SOD1 (Note:Similar to SOD1 Superoxide dismutase) in Yarrowia lipolytica

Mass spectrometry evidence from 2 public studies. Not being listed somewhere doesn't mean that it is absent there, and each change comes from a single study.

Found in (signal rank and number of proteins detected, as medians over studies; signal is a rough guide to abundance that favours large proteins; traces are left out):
cultured cells	#190 of 4300 (2 studies, 53 to 320)

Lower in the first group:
Yarrowia lipolytica W29 cells in a time-course culture | 16 h vs 8 h | 5.5× (n=2)
Yarrowia lipolytica W29 cells in a time-course culture | 23 h vs 8 h | 11× (n=2)
Yarrowia lipolytica W29 cells in a time-course culture | 29 h vs 8 h | 11× (n=2)
Yarrowia lipolytica W29 cells in a time-course culture | 50 h vs 8 h | 12× (n=3)